# Whole-cell proteome of Burkholderia cenocepacia J2315 cultures grown in normal and low oxygen (rows 1–367 of 1835)

Burkholderia cenocepacia is an opportunistic pathogen that causes chronic lung infections in people with cystic fibrosis, where mucus-filled airways contain oxygen-poor niches. Cultures of the reference strain J2315 were grown either in normal air or under prolonged low oxygen. Whole-cell lysates were digested with trypsin and analysed by label-free mass spectrometry. This page pools both oxygen conditions to show the overall protein make-up of the bacterium.

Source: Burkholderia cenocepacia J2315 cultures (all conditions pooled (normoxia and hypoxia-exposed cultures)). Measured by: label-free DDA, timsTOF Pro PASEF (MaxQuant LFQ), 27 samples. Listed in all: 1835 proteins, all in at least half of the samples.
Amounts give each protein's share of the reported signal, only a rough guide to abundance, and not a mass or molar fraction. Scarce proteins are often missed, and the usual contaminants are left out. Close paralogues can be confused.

Gene,Protein id,Description,Amount (ppm),Seen in
ompA,B4EB48,Putative ompA family protein,22000,27/27
tufA1,B4E5A5,Elongation factor Tu,20000,27/27
groEL,B4ECT7,Chaperonin GroEL,19000,27/27
BCAL2645,B4E8D9,Putative OmpA family membrane protein,15000,27/27
groES,B4ECT8,Co-chaperonin GroES,13000,27/27
hupA,B4E7A4,DNA-binding protein HU-alpha,10000,27/27
pal,B4EDC1,Peptidoglycan-associated protein,9100,27/27
BCAL0343,B4E6R5,Putative type VI secretion system protein TssD,9100,27/27
BCAM0050,B4EG36,Universal stress-related protein,8900,27/27
gltI,B4EEU6,Periplasmic glutamate/aspartate-binding protein,8500,27/27
katG1,B4EE21,Catalase-peroxidase 1,7900,27/27
aidA,B4EQ59,Nematocidal protein AidA,7500,27/27
BCAL3297,B4EE19,Putative ferritin DPS-family DNA binding protein,7300,27/27
BCAL2013,B4EC20,Alkyl hydroperoxide reductase C,7300,27/27
BCAL0812,B4EAS3,Sigma-54 modulation protein,6600,27/27
BCAL2956,B4EB46,Putative exported protein,6400,27/27
hctB,B4E5V7,Histone H1-like protein,6200,27/27
dnaK,B4EDZ2,Chaperone protein DnaK,6200,27/27
phaA,B4EAU3,Putative poly-beta-hydroxy-butyrate storage protein,5100,27/27
trxA,B4EAY5,Thioredoxin,4900,27/27
paaZ,B4E7B9,Putative phenylacetic acid degradation oxidoreductase,4900,27/27
BCAL3192,B4ECY3,Alkyl hydroperoxide reductase C,4500,27/27
BCAM1012,B4EFM0,Putative histone-like protein,4500,27/27
atpD,B4EEY9,ATP synthase subunit beta,4200,27/27
rpsA,B4EB40,30S ribosomal protein S1,4200,27/27
etfB,B4EAP3,Electron transfer flavoprotein beta-subunit,4100,27/27
fusA,B4E5B7,Elongation factor G,4100,27/27
adhA,B4EK33,Alcohol dehydrogenase,3900,27/27
phaP,B4EDT5,Phasin-like protein,3800,27/27
BCAL1411,B4E6X6,Putative exported protein,3800,27/27
BceJ2315_27070,B4E9G8,Nucleotide-binding protein BceJ2315_27070,3700,27/27
glnS,B4E6X8,Glutamine--tRNA ligase,3600,27/27
sucC,B4EBY6,Succinate--CoA ligase [ADP-forming] subunit beta,3600,27/27
BCAL0305,B4E628,Putative exported protein,3600,27/27
rplO,B4E5D9,Large ribosomal subunit protein uL15,3400,27/27
gapA,B4EEX6,Glyceraldehyde-3-phosphate dehydrogenase,3300,27/27
rpsP,B4EAN6,Small ribosomal subunit protein bS16,3300,27/27
BCAM1495,B4EJI6,Putative universal stress protein,3300,27/27
ilvC,B4E5N5,Ketol-acid reductoisomerase (NADP(+)),3300,27/27
ndk,B4EAX2,Nucleoside diphosphate kinase,3200,27/27
mdh,B4EFB0,Malate dehydrogenase,3200,27/27
ahcY,B4EE70,Adenosylhomocysteinase,3100,27/27
BCAL2669,B4E8G2,Putative exported protein,3100,27/27
potF,B4EAC3,Putrescine-binding periplasmic protein,3100,27/27
cydA,B4EAP8,Cytochrome d ubiquinol oxidase subunit I,3100,27/27
BCAM0294,B4EIA6,Putative universal stress protein,3000,27/27
etfA,B4EAP2,Electron transfer flavoprotein alpha-subunit,2900,27/27
sodB,B4E9F6,Superoxide dismutase,2900,27/27
rpsB,B4ECN1,Small ribosomal subunit protein uS2,2900,27/27
clpB,B4EB05,Chaperone protein ClpB,2800,27/27
tig,B4EBM4,Trigger factor,2800,27/27
speF,B4EG91,Ornithine decarboxylase,2700,27/27
gltA,B4EFB7,Citrate synthase,2700,27/27
rpoA,B4E5E6,DNA-directed RNA polymerase subunit alpha,2700,27/27
pckG,B4EK44,Phosphoenolpyruvate carboxykinase,2700,27/27
tsf,B4ECN0,Elongation factor Ts,2600,27/27
rpsC,B4E5C6,Small ribosomal subunit protein uS3,2600,27/27
rpsL,B4E5B5,Small ribosomal subunit protein uS12,2600,27/27
rplF,B4E5D5,Large ribosomal subunit protein uL6,2600,27/27
BCAM2815,B4ELZ3,Putative 2-nitropropane dioxygenase,2600,27/27
BCAL1831,B4EAD0,Putative betaine aldehyde dehydrogenase,2500,27/27
sucA,B4E7L9,Oxoglutarate dehydrogenase (succinyl-transferring),2500,27/27
atpA,B4EEY7,ATP synthase subunit alpha,2500,27/27
iscS,B4EDS7,Cysteine desulfurase IscS,2500,27/27
rpsH,B4E5D4,Small ribosomal subunit protein uS8,2500,27/27
mucD1,B4EAH7,Periplasmic serine endoprotease DegP-like,2500,27/27
BCAL2783,B4E9I2,Putative cyclopropane-fatty-acyl-phospholipid synthase,2400,27/27
rpsE,B4E5D7,Small ribosomal subunit protein uS5,2400,27/27
BCAM2468,B4EIN4,Putative aldehyde dehydrogenase family protein,2400,27/27
BCAL0874,B4EBC5,Putative membrane protein,2400,27/27
rpsD,B4E5E5,Small ribosomal subunit protein uS4,2400,27/27
BCAL3143,B4ECT4,DUF4243 domain-containing protein,2400,27/27
BCAS0292,B4EQ58,Inclusion body protein,2400,27/27
BCAM0988,B4EFJ7,Putative exported protein,2400,26/27
rpsN,B4E5D3,Small ribosomal subunit protein uS14,2300,27/27
rpmE2,B4EAZ1,Large ribosomal subunit protein bL31B,2300,27/27
rpsI,B4EET5,Small ribosomal subunit protein uS9,2300,27/27
BCAL2213,B4EDU2,Oligopeptidase A,2300,27/27
rpsJ,B4E5B9,Small ribosomal subunit protein uS10,2300,27/27
rplQ,B4E5E7,Large ribosomal subunit protein bL17,2300,27/27
rpsF,B4EBH3,Small ribosomal subunit protein bS6,2300,27/27
ppa,B4E8B6,Inorganic pyrophosphatase,2200,27/27
BCAL2413,B4E6D9,Putative exported protein,2200,27/27
rpsM,B4E5E3,Small ribosomal subunit protein uS13,2200,27/27
nusG,B4E5A7,Transcription termination/antitermination protein NusG,2200,27/27
rpsG,B4E5B6,Small ribosomal subunit protein uS7,2200,27/27
rplC,B4E5C0,Large ribosomal subunit protein uL3,2100,27/27
rpoC,B4E5B3,DNA-directed RNA polymerase subunit beta',2100,27/27
sucD,B4EBY7,Succinate--CoA ligase,2100,27/27
greA,B4E5F0,Transcription elongation factor GreA,2100,27/27
BCAM1500,B4EJJ0,Putative universal stress protein,2100,27/27
eno,B4EDA1,Enolase,2100,27/27
pcaF,B4E7B8,3-oxoadipyl-CoA thiolase,2100,27/27
rplY,B4EAR2,50S ribosomal protein L25,2100,27/27
phbB,B4EAG0,Acetoacetyl-CoA reductase,2100,27/27
rplB,B4E5C3,Large ribosomal subunit protein uL2,2000,27/27
rpoB,B4E5B2,DNA-directed RNA polymerase subunit beta,2000,27/27
sucB,B4E7M0,Dihydrolipoyllysine-residue succinyltransferase component of 2-oxoglutarate dehydrogenase complex,2000,27/27
BCAS0773,B4EPG1,Putative exported protein,2000,27/27
BCAL2736,B4E909,Isocitrate dehydrogenase,2000,27/27
rplX,B4E5D1,Large ribosomal subunit protein uL24,1900,27/27
dsbA,B4E9M7,Thiol:disulfide interchange protein,1900,27/27
dksA,B4E7Z3,RNA polymerase-binding transcription factor DksA,1900,27/27
rplA,B4E5A9,Large ribosomal subunit protein uL1,1900,27/27
BCAL0043,B4EF03,Putative extracellular ligand-binding protein,1900,27/27
rplL,B4E5B1,Large ribosomal subunit protein bL12,1900,27/27
paaE,B4E598,Putative phenylacetic acid degradation NADH oxidoreductase PaaE,1900,27/27
BCAL1796,B4E9X7,Putative saccharopine dehydrogenase,1900,27/27
rpsK,B4E5E4,Small ribosomal subunit protein uS11,1900,27/27
BCAL1663,B4E8T6,PrkA family serine protein kinase,1800,27/27
tal,B4E6F9,Transaldolase,1800,27/27
purA,B4EAH2,Adenylosuccinate synthetase,1800,27/27
frr,B4ECM8,Ribosome-recycling factor,1800,27/27
rpmI,B4E7I7,Large ribosomal subunit protein bL35,1800,27/27
citB,B4EFA6,Aconitate hydratase,1800,27/27
BCAL0304,B4E627,VacJ-like lipoprotein,1700,27/27
BCAL0499,B4E7Z0,"Two-component regulatory system, response regulator protein",1700,27/27
rplM,B4EET6,Large ribosomal subunit protein uL13,1700,27/27
BCAM2167,B4EFW4,Major surface protein 3,1700,26/27
cbbA,B4EA23,"Fructose-1,6-bisphosphate aldolase",1700,27/27
sdhA,B4EFB4,Succinate dehydrogenase flavoprotein subunit,1700,27/27
sdhB,B4EFB5,Succinate dehydrogenase iron-sulfur subunit,1700,27/27
metE,B4EJ37,5-methyltetrahydropteroyltriglutamate--homocysteine methyltransferase,1700,27/27
BCAL0849,B4EAW0,"Metallo peptidase, subfamily M48B",1600,27/27
ask,B4ED69,Aspartokinase,1600,27/27
BCAL2197,B4EDS6,Iron-sulfur cluster assembly scaffold protein IscU,1600,27/27
cspD,B4E6U0,Cold shock-like protein CspD,1600,27/27
rplR,B4E5D6,Large ribosomal subunit protein uL18,1600,27/27
aspS,B4EBD1,Aspartate--tRNA(Asp/Asn) ligase,1600,27/27
malE,B4EBS5,Maltose-binding protein,1600,27/27
tktA,B4EEX7,Transketolase,1600,27/27
ppiA,B4ED75,Peptidyl-prolyl cis-trans isomerase,1600,27/27
BCAL3310,B4EE31,Putative exported protein,1600,27/27
BCAM0844,B4EMP6,DUF883 domain-containing protein,1600,27/27
rplD,B4E5C1,Large ribosomal subunit protein uL4,1600,27/27
rplJ,B4E5B0,Large ribosomal subunit protein uL10,1600,27/27
BCAL0154,B4EE79,Histone-like nucleoid-structuring (H-NS) protein,1600,27/27
adiA,B4EG92,Biodegradative arginine decarboxylase,1500,27/27
pepA,B4E8G9,Probable cytosol aminopeptidase,1500,27/27
clpP,B4EBM3,ATP-dependent Clp protease proteolytic subunit,1500,27/27
BCAM2251,B4EGW5,Putative amino acid solute binding component of ABC transporter,1500,27/27
rplW,B4E5C2,Large ribosomal subunit protein uL23,1500,27/27
infB,B4E7L1,Translation initiation factor IF-2,1500,27/27
tyrB,B4EEP2,Aminotransferase,1500,27/27
ruvB,B4EES7,Holliday junction branch migration complex subunit RuvB,1500,25/27
BCAL0763,B4EA88,Lipoprotein,1500,27/27
rplK,B4E5A8,Large ribosomal subunit protein uL11,1500,27/27
surA,B4EBE6,Chaperone SurA,1500,27/27
odhL,B4E7M1,Dihydrolipoyl dehydrogenase,1500,27/27
rplN,B4E5D0,Large ribosomal subunit protein uL14,1500,27/27
BCAL0342,B4E6R4,Putative type VI secretion system protein TssC,1500,27/27
paaB,B4E5A1,Phenylacetic acid degradation protein PaaB,1400,27/27
BCAM1931,B4EMR4,Putative porin,1400,27/27
tpx,B4E5V4,Thiol peroxidase,1400,27/27
efp1,B4EA41,Elongation factor P,1400,27/27
BCAL0340,B4E6R2,Putative lipoprotein,1400,27/27
rplE,B4E5D2,Large ribosomal subunit protein uL5,1400,27/27
rpsT,B4E9G4,Small ribosomal subunit protein bS20,1400,25/27
hppD,B4E593,4-hydroxyphenylpyruvic acid dioxygenase,1400,27/27
glyA,B4ECY9,Serine hydroxymethyltransferase,1400,27/27
paaC,B4E5A0,Phenylacetic acid degradation protein PaaC,1400,27/27
prpC,B4EKX1,Citrate synthase,1400,27/27
BCAL0003,B4E559,MarR family regulatory protein,1400,27/27
BCAM0916,B4EN34,Glutamyl-tRNA amidotransferase,1400,27/27
BCAL2082,B4ECM2,Chaperone protein Skp,1400,27/27
BCAM0963,B4EFA8,Putative exported protein,1400,27/27
BCAM1481,B4EJ34,UDP-glucose 4-epimerase,1400,26/27
dsbC,B4E6W2,Thiol:disulfide interchange protein,1300,27/27
rplS,B4EAN3,Large ribosomal subunit protein bL19,1300,27/27
hemB,B4E5Y8,Delta-aminolevulinic acid dehydratase,1300,27/27
atpF,B4EEY5,ATP synthase subunit b,1300,27/27
cpoB,B4EDC2,Cell division coordinator CpoB,1300,27/27
BCAM0504,B4EK06,CsbD-like protein,1300,27/27
BCAL2666,B4E8F9,ATPase,1300,27/27
BCAM1492,B4EJI3,Putative exported protein,1300,27/27
adk,B4E9G1,Adenylate kinase,1300,27/27
BCAL0690,B4E9P0,Ferritin,1300,27/27
dnaN,B4E7D0,Beta sliding clamp,1300,27/27
gcvP,B4EF26,Glycine dehydrogenase (decarboxylating),1300,27/27
manB,B4ECD4,Phosphomannomutase,1300,27/27
BCAM0299,B4EIB1,Putative zinc-binding alcoholdehydrogenase,1300,27/27
ilvE,B4EA28,Branched-chain-amino-acid aminotransferase,1300,27/27
BCAL0288,B4E611,Y1_Tnp domain-containing protein,1300,27/27
BCAM0042,B4EG28,Putative aldo/keto reductase,1300,27/27
ompR,B4EC18,"Oxidative stress related two-component regulatory system, response regulator protein",1300,27/27
amrA,B4E8U6,Multidrug efflux system AmrA protein,1300,27/27
BCAM2069,B4EFD7,Winged helix-turn-helix domain-containing protein,1300,27/27
BCAL1893,B4EAX8,Family M23 peptidase,1300,27/27
rpsU,B4EN33,30S ribosomal protein S21,1200,27/27
tolB,B4EDC0,Tol-Pal system protein TolB,1200,27/27
glnA,B4EDV3,Glutamine synthetase,1200,27/27
BCAL2828,B4EA12,Putative exported protein,1200,27/27
BCAL1065,B4ED01,Periplasmic solute-binding protein,1200,27/27
eco,B4E732,Ecotin,1200,27/27
BCAL2418,B4E6E4,Putative exported protein,1200,27/27
pdhB,B4EDT7,Acetyltransferase component of pyruvate dehydrogenase complex,1200,27/27
BCAL2735,B4E908,Isocitrate dehydrogenase,1200,27/27
BCAL2209,B4EDT8,Pyruvate dehydrogenase E1 component,1200,27/27
BCAL3349,B4EET8,Putative OsmC-like protein,1200,27/27
BCAL3429,B4E5V9,Ribonucleoside-diphosphate reductase,1200,27/27
BCAL1092,B4ED28,ABC transporter extracellular solute-binding protein,1200,27/27
dapD,B4ECP1,"2,3,4,5-tetrahydropyridine-2,6-dicarboxylate N-succinyltransferase",1200,27/27
BCAL2705,B4E8X9,ABC transporter ATP-binding protein,1200,27/27
htpG,B4E6G8,Chaperone protein HtpG,1200,27/27
BCAL2429,B4E6F5,Putative cytochrome C-related protein,1200,27/27
ppsA,B4EC81,Phosphoenolpyruvate synthase,1200,27/27
prs,B4EAR3,Ribose-phosphate pyrophosphokinase,1200,27/27
kynU,B4E9J0,Kynureninase,1200,27/27
BCAL2827,B4EA11,NTP_transf_9 domain-containing protein,1200,25/27
BCAM0022,B4EG08,Putative D-beta-hydroxybutyrate dehydrogenase,1100,27/27
thrC,B4EB11,Threonine synthase,1100,27/27
treA,B4EFD2,Periplasmic trehalase,1100,27/27
ppiB,B4ED76,Peptidyl-prolyl cis-trans isomerase,1100,27/27
BCAL3178,B4ECW9,LysR family regulatory protein,1100,27/27
BCAM1250,B4EHD0,Probable acetyl-CoA hydrolase/transferase,1100,27/27
glcB,B4ELZ9,Malate synthase G,1100,27/27
BCAL0462,B4E7V4,DNA topoisomerase,1100,27/27
BCAL3193,B4ECY4,DUF883 domain-containing protein,1100,27/27
BCAL0331,B4E6Q3,Putative stringent starvation protein A,1100,27/27
dapA,B4ED89,4-hydroxy-tetrahydrodipicolinate synthase,1100,27/27
rho,B4EAY7,Transcription termination factor Rho,1100,27/27
purH,B4EES4,Bifunctional purine biosynthesis protein PurH,1100,27/27
alaS,B4E6Y2,Alanine--tRNA ligase,1100,27/27
BCAM2755,B4ELF4,Putative exported protein,1100,26/27
hemL,B4EBT3,"Glutamate-1-semialdehyde 2,1-aminomutase",1100,27/27
serS,B4EBR4,Serine--tRNA ligase,1100,27/27
pstS,B4E5F7,Phosphate-binding protein PstS,1100,27/27
htpX,B4E7W0,Protease HtpX homolog,1100,27/27
rpsO,B4E5M7,Small ribosomal subunit protein uS15,1100,27/27
BCAL2338,B4E5L6,NADH-quinone oxidoreductase,1100,27/27
BCAL0831,B4EAU2,Putative storage protein,1100,27/27
rpmB,B4E8Y7,Large ribosomal subunit protein bL28,1100,27/27
BCAS0081,B4EPJ8,ABC transporter ATP-binding membrane protein,1100,27/27
BCAM1542,B4EJN2,Putative aldehyde dehydrogenase,1100,27/27
galU,B4E713,UTP--glucose-1-phosphate uridylyltransferase,1100,27/27
pyrE,B4E589,Orotate phosphoribosyltransferase,1100,27/27
eda,B4EEV4,2-dehydro-3-deoxy-phosphogluconate aldolase,1100,27/27
BCAL0488,B4E7Y0,Putative alcohol dehydrogenase,1100,27/27
gcvH,B4EF27,Glycine cleavage system H protein,1100,27/27
BCAL0151,B4EE76,Extracellular ligand binding protein,1000,27/27
lon,B4EBM1,Lon protease,1000,27/27
BCAS0060,B4EPH7,Extracellular amino acid-binding protein,1000,27/27
pnp,B4E5M6,Polyribonucleotide nucleotidyltransferase,1000,27/27
ilvA,B4EBC0,L-threonine dehydratase,1000,27/27
BCAM0502,B4EK05,DUF1338 domain-containing protein,1000,27/27
aceA,B4ECQ9,Isocitrate lyase,1000,27/27
amrB,B4E8U7,Efflux pump membrane transporter,1000,27/27
gnd,B4EF86,"6-phosphogluconate dehydrogenase, decarboxylating",1000,27/27
argH,B4E8D2,Argininosuccinate lyase,1000,27/27
BCAL1280,B4E5G7,Putative hydrolase,1000,26/27
BCAM0811,B4EML3,Putative aromatic oxygenase,1000,27/27
trxB,B4EBR9,Thioredoxin reductase,1000,27/27
rpmC,B4E5C8,Large ribosomal subunit protein uL29,1000,27/27
fbp,B4EB94,"Fructose-1,6-bisphosphatase class 1",990,27/27
folD,B4EDU1,Bifunctional protein FolD,980,27/27
BCAL3359,B4EEU7,Glutamate dehydrogenase,970,27/27
BCAL0372,B4E6U4,Glutaredoxin,970,27/27
BCAL0341,B4E6R3,Putative type VI secretion system protein TssB,960,27/27
pdxH,B4E9I1,Pyridoxine/pyridoxamine 5'-phosphate oxidase,960,27/27
hisA,B4E640,1-(5-phosphoribosyl)-5-[(5-phosphoribosylamino)methylideneamino] imidazole-4-carboxamide isomerase,960,27/27
secA,B4E5Y3,Protein translocase subunit SecA,960,27/27
BCAM1363,B4EID9,DUF3564 family protein,950,27/27
BCAL3426,B4E5V6,Putative lipoprotein,950,27/27
hscB,B4EDS4,Co-chaperone protein HscB homolog,950,27/27
pcm,B4ECB7,Protein-L-isoaspartate O-methyltransferase,950,27/27
guaB,B4EC70,Inosine-5-monophosphate dehydrogenase,950,27/27
BCAL0749,B4EA74,Cytochrome c oxidase subunit 2,940,27/27
mmsA,B4EGC6,Methylmalonate-semialdehyde dehydrogenase,940,27/27
wbxY,B4ECD2,3-deoxy-D-manno-oct-2-ulosonic acid (Kdo) hydroxylase,940,27/27
purL,B4EBL4,Phosphoribosylformylglycinamidine synthase,940,27/27
BCAL1868,B4EAG7,DUF465 domain-containing protein,930,27/27
BCAL0989,B4EAI9,Large ribosomal RNA subunit accumulation protein YceD,920,27/27
BCAL0390,B4E6W3,"Metallo peptidase, family M61",920,27/27
zmpB,B4EHF6,Zinc metalloprotease ZmpB,910,27/27
BCAM0505,B4EK07,Putative membrane-attached protein,900,27/27
BCAL3489,B4E6L9,Methyltransf_33 domain-containing protein,900,19/27
BCAL1033,B4ECJ5,Putative exported protein,900,27/27
BCAL2192,B4EDB4,Fe-S assembly protein IscX,900,27/27
BCAM1652,B4EKQ1,Putative lipoprotein,900,27/27
acoE,B4EEM3,Acetyl-coenzyme A synthetase,900,27/27
argG,B4EM48,Argininosuccinate synthase,890,27/27
cyaY,B4E5Z6,Iron-sulfur cluster assembly protein CyaY,890,27/27
BCAM2827,B4EM05,Putative exported protein,890,27/27
scoA,B4E7H7,Succinyl-CoA:3-ketoacid-coenzyme A transferase subunit A,890,27/27
BCAL0765,B4EA90,Putative exported protein,890,27/27
BCAM0843,B4EMP5,Putative lipoprotein,890,27/27
BCAL0360,B4E6T2,DUF1508 domain-containing protein,890,27/27
rplP,B4E5C7,Large ribosomal subunit protein uL16,890,27/27
BCAS0190,B4EPV7,Putative H-NS family DNA-binding protein,890,27/27
pyrR,B4ECT1,Bifunctional regulator/uracil phosphoribosyltransferase,890,27/27
phnW,B4EHC3,2-aminoethylphosphonate--pyruvate transaminase,870,27/27
parC,B4E6I0,DNA topoisomerase 4 subunit A,860,27/27
BCAM1407,B4EII3,DJ-1/PfpI family protein,860,27/27
BCAL0706,B4E9Q6,UPF0250 protein BCAL0706,850,27/27
pgi,B4EBL7,Glucose-6-phosphate isomerase,850,27/27
rpmD,B4E5D8,Large ribosomal subunit protein uL30,850,26/27
fabD1,B4EAI5,Malonyl CoA-acyl carrier protein transacylase,850,27/27
BCAM2828,B4EM06,Putative membrane protein,840,27/27
BCAL0205,B4E590,NADP-dependent malic enzyme,840,27/27
BCAM0280,B4EI91,Putative phospholipid-binding protein,840,27/27
dnaJ,B4EDZ1,Chaperone protein DnaJ,840,27/27
BCAM0181,B4EH82,Catalase-related peroxidase,830,27/27
grpE,B4EDZ4,Protein GrpE,830,27/27
typA,B4E7L8,50S ribosomal subunit assembly factor BipA,830,27/27
hutU,B4EDX3,Urocanate hydratase,830,27/27
ftsZ,B4E5Y7,Cell division protein FtsZ,830,27/27
purB,B4EEU9,Adenylosuccinate lyase,820,27/27
fabH1,B4EAI6,3-oxoacyl-[acyl-carrier-protein] synthase 3,820,27/27
pyrG,B4EDA3,CTP synthase,820,27/27
paaG,B4E7B7,Probable enoyl-CoA hydratase PaaG,820,27/27
BCAL1952,B4EBI0,Peptidase M23,810,27/27
BCAL0163,B4EE88,Putative phospholipid-binding lipoprotein,810,27/27
argT,B4EKA4,Putative periplasmic lysine-arginine-ornithine-binding protein,810,27/27
bamA,B4ECM3,Outer membrane protein assembly factor BamA,800,27/27
BCAM1588,B4EK51,Isocitrate lyase,800,27/27
BCAL2829,B4EA13,Periplasmic serine endoprotease DegP-like,800,27/27
ftsA,B4E6I8,Cell division protein FtsA,800,27/27
BCAL0934,B4EBW4,Putative periplasmic cytochrome c containing protein,800,27/27
BCAL0511,B4E802,Putative deoxygenases,790,27/27
BCAL0266,B4E5Z0,Putative cytochrome c4,790,27/27
ribH,B4EBT8,"6,7-dimethyl-8-ribityllumazine synthase",780,27/27
trpF,B4EFJ9,N-(5-phosphoribosyl)anthranilate isomerase,780,26/27
BCAL0503,B4E7Z4,Putative cobalamin synthesis protein,780,27/27
rplI,B4EBH0,Large ribosomal subunit protein bL9,780,27/27
BCAM0190,B4EHM2,Putative aminotransferase-class III,780,27/27
rpmA,B4E5X1,Large ribosomal subunit protein bL27,780,27/27
nuoC,B4E5M0,NADH-quinone oxidoreductase subunit C,780,27/27
BCAL2916,B4EAM4,Microcin-processing peptidase,770,27/27
lpxD,B4ECM1,UDP-3-O-acylglucosamine N-acyltransferase,770,27/27
BceJ2315_00090,B4E566,Putative pterin-4-alpha-carbinolamine dehydratase,770,27/27
BCAL1819,B4EAB8,TIGR01244 family phosphatase,770,27/27
BCAL1676,B4E8U8,Multidrug efflux system outer membrane protein,760,27/27
BCAL0867,B4EBB8,YjgF family protein,760,27/27
mreB,B4E7X4,Cell shape-determining protein MreB,760,27/27
pgk,B4EA25,Phosphoglycerate kinase,760,27/27
pyrF,B4E5T0,Orotidine 5-phosphate decarboxylase,760,27/27
prfB,B4EDB1,Peptide chain release factor 2,750,27/27
BCAL1956,B4EBI4,Putative lipoprotein,750,27/27
BCAL2813,B4E9Z7,Putative periplasmic solute-binding protein,750,26/27
map,B4ECN2,Methionine aminopeptidase,740,27/27
fpr,B4E8H9,Ferredoxin--NADP(+) reductase,740,27/27
hisH,B4E639,Imidazole glycerol phosphate synthase subunit HisH,740,27/27
BCAL1657,B4E8T0,"Putative ribose transport system, substrate-binding protein",740,27/27
gatA,B4E7X6,Glutamyl-tRNA(Gln) amidotransferase subunit A,730,27/27
BCAL0738,B4EA63,C-terminal processing protease-3,730,27/27
nuoB,B4E5M1,NADH-quinone oxidoreductase subunit B,730,27/27
hfq,B4EAW4,RNA-binding protein Hfq,730,27/27
bamB,B4EAW6,Outer membrane protein assembly factor BamB,730,27/27
cspA,B4EBP0,Cold shock-like protein,720,27/27
mucB1,B4EAH8,Sigma-E factor regulatory protein RseB 1,720,27/27
fabF1,B4EAI2,3-oxoacyl-[acyl-carrier-protein] synthase 2,720,27/27
BCAM0291,B4EIA3,Putative universal stress protein,720,27/27
purF,B4EFK7,Amidophosphoribosyltransferase,710,27/27
pheT,B4E7J0,Phenylalanine--tRNA ligase beta subunit,710,27/27
ispG,B4EAW9,4-hydroxy-3-methylbut-2-en-1-yl diphosphate synthase (flavodoxin),710,27/27
argJ,B4E5Y2,Arginine biosynthesis bifunctional protein ArgJ,710,27/27
acpP1,B4EAI3,Acyl carrier protein,710,27/27
metK,B4E800,S-adenosylmethionine synthase,710,27/27
argC,B4EEC7,N-acetyl-gamma-glutamyl-phosphate reductase,710,27/27
BCAL0322,B4E645,HIT domain-containing protein,710,27/27
atpC,B4EEZ0,ATP synthase epsilon chain,710,27/27
rpsQ,B4E5C9,Small ribosomal subunit protein uS17,710,27/27
paaA,B4E5A2,Phenylacetic acid degradation protein PaaA,700,27/27
paaF,B4E7C0,Putative phenylacetic acid degradation enoyl-CoA hydratase PaaF,700,27/27
BCAL1493,B4E7J7,Putative exported protein,700,27/27
cyoA,B4ED67,Ubiquinol oxidase subunit 2,690,27/27
gcvT,B4EF28,Aminomethyltransferase,690,27/27

The most abundant proteins are typical of a growing Gram-negative bacterium: OmpA-family outer membrane proteins, the peptidoglycan-associated lipoprotein, elongation factors Tu and G, the GroEL/GroES chaperonin and the nucleoid protein HU. Stress-related proteins also rank highly, including several universal stress proteins, a Dps-family ferritin, two alkyl hydroperoxide reductase C proteins, catalase-peroxidase and superoxide dismutase, along with the polyhydroxybutyrate granule proteins PhaP and PhaA. Subunit I of cytochrome bd ubiquinol oxidase, a high-affinity terminal oxidase used when oxygen is scarce, is abundant, and because both conditions are pooled its level cannot be attributed to either one. Values are each protein's share of the total protein signal, not absolute amounts.